Plasmodium falciparum PF3D7_0414900 Armadillo-domain containing rhoptry protein [C0H4A5]

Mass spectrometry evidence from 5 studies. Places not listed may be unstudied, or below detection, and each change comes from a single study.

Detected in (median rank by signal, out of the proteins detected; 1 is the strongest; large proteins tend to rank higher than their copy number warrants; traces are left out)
cultured cells (Plasmodium falciparum with Homo sapiens)  rank 690 of 2500 (1 study)
gametocytes  rank 900 of 4300 (1 study)
cultured cells  rank 1800 of 3800 (2 studies, 1500 to 2000)
asexual blood stage (Plasmodium falciparum with Homo sapiens)  rank 3800 of 5900 (1 study)

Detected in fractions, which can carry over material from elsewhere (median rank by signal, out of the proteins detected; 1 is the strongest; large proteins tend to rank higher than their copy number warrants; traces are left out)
gametocytes, 25-35% sucrose fraction  rank 400 of 1600 (1 study)